Arabidopsis thaliana AHA1 ATPase 1, plasma membrane-type

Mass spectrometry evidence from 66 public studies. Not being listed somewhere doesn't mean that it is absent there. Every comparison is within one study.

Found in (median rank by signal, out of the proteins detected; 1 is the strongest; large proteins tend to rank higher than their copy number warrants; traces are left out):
  root; #170 of 5700 (6 studies, 34 to 680)
  embryo; #130 of 1900 (1 study)
  leaf epidermis (Arabidopsis thaliana with Fusarium graminearum); #200 of 3600 (1 study)
  leaf epidermis; #210 of 3700 (1 study)
  shoot; #280 of 4400 (5 studies, 92 to 400)
  rosette; #290 of 2700 (4 studies, 220 to 430)
  leaf trichomes; #180 of 940 (1 study)
  whole plant; #460 of 4600 (5 studies, 73 to 2100)
  seedling; #480 of 3800 (16 studies, middle half 390 to 930)
  leaf; #410 of 2600 (14 studies, middle half 180 to 610)
  seedling (Arabidopsis thaliana with Actinacidiphila cocklensis); #420 of 2400 (1 study)
  seedling (Arabidopsis thaliana with Actinacidiphila bryophytorum); #420 of 2400 (1 study)
  seed; #1200 of 7800 (1 study)
  cell suspension culture; #1000 of 4800 (1 study)
  mature pollen; #950 of 3700 (1 study)
  cultured cells; #990 of 3500 (3 studies, 440 to 1500)
  dry seed; #1100 of 2800 (1 study)

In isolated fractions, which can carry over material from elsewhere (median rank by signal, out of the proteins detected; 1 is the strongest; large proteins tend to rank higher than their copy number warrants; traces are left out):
  leaf, Golgi apparatus; #5 of 730 (1 study)
  inflorescence, nuclei-enriched extract; #12 of 3200 (1 study)
  root, plasma membrane; #20 of 4800 (1 study)
  cultured cells, clathrin-coated vesicles; #34 of 3400 (1 study)
  leaf, lipid droplets; #7 of 140 (1 study)
  leaf, membranes; #34 of 2000 (2 studies, 30 to 39)
  leaf nuclei, nuclear extract; #43 of 1600 (1 study)
  leaf, cell wall; #170 of 2300 (1 study)
  chloroplasts; #210 of 3700 (1 study)
  seed, polysomes; #540 of 5300 (1 study)
  leaf apoplast, apoplastic fluid (Arabidopsis thaliana with Albugo laibachii); #600 of 2000 (1 study)
  seed, monosomes; #1600 of 6300 (1 study)

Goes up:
  YFP-AFP2 overexpression vs dwa1 dwa2 double mutant, both in dwa1 dwa2 background — dry seeds of Arabidopsis thaliana — 1.8x (n=3)
  iron deficiency vs control — rosette leaves of hydroponically grown Arabidopsis thaliana Col-0 plants — 1.5x (n=4)

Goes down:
  phosphate vs phosphate-starved — Arabidopsis thaliana suspension cell cultures — 1.6x (n=4)
  imbibed (48 h) vs after-ripened seeds, monosomal fraction — seeds of Arabidopsis thaliana accession Cvi-0 — 1.8x (n=3)
  Cvi-0 vs Col-0, imbibed seeds, polysomal fraction — seeds of Arabidopsis thaliana accession Cvi-0 vs seeds of Arabidopsis thaliana accession Col-0 — 1.9x (n=3)
  var1-1 mutant vs wild type, under cold stress at 12 °C — whole Arabidopsis thaliana plants — 1.8x (n=3)
  carbon starvation vs control with carbon, in atg5 knockout — Arabidopsis thaliana plants — 1.6x (n=4)
  carbon starvation vs control with carbon, in atg7 knockout — Arabidopsis thaliana plants — 2.2x (n=4)
  carbon starvation vs control with carbon, in atg8 nine-gene mutant — Arabidopsis thaliana plants — 2.2x (n=4)

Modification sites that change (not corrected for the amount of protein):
  K470 ubiquitination (K-ε-GG) (P20649): dexamethasone (10 µM, 6 h, VND7 induction) vs mock, in VND7-VP16-GR line — 10-day-old Arabidopsis thaliana seedlings — 1.8x lower (n=4)